Pseudomonas aeruginosa PA14_00210 – Putative lysin domain

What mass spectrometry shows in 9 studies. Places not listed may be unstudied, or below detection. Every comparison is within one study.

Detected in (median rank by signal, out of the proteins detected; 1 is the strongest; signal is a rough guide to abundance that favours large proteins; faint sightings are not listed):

  cultured cells — #550 of 2500 (8 studies, middle half 460 to 810)

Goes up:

  Pseudomonas aeruginosa PA14 liquid cultures | 6 h vs 1 h of growth | 2.1× (n=4)
  Pseudomonas aeruginosa PA14 liquid cultures | 10 h vs 1 h of growth | 1.8× (n=4)

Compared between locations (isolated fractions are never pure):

  Pseudomonas aeruginosa UCBPP-PA14 cells grown in minimal medium | polyphosphate granule-enriched pellet vs whole cell lysate | quantified only in Whole lysate (n=2)